Plasma metabolites in COVID-19 convalescents with sustained antibodies compared with healthy adults

Fasting plasma was collected 60 to 100 days after symptom onset from people recovering from COVID-19 whose IgG against the SARS-CoV-2 receptor-binding domain remained detectable by ELISA. It was compared with plasma from healthy adults. A targeted LC-MS/MS panel with chemical derivatization and calibration standards gave absolute metabolite concentrations.

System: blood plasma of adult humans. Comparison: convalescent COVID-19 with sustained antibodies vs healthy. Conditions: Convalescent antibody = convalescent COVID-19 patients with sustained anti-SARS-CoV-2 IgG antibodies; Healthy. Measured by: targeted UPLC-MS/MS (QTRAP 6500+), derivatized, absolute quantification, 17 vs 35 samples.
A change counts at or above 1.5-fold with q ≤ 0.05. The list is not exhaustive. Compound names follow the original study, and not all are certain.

Of 181 compounds tested, 2 were higher and 3 lower in “Convalescent antibody” than in “Healthy”.

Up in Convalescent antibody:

| compound | fold change | consistent replicates | q |
| --- | --- | --- | --- |
| Glycyl-proline | 3.3-fold | 17/17 | 1e-05 |
| 4-Hydroxyphenylacetic acid | 2.1-fold | 15/17 | 0.005 |

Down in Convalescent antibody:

| compound | fold change | consistent replicates | q |
| --- | --- | --- | --- |
| 3-Indolepropionic acid | 5-fold | 16/17 | 0.01 |
| Shikimic acid | 2-fold | 14/17 | 0.0007 |
| alpha-Linolenic acid | 1.6-fold | 15/17 | 0.02 |

3-Indolepropionic acid, which gut bacteria make from tryptophan, is about five-fold lower in convalescents, and the dipeptide glycyl-proline is about three-fold higher. Because patients and healthy donors were recruited as separate groups, differences in diet, age or medication could contribute.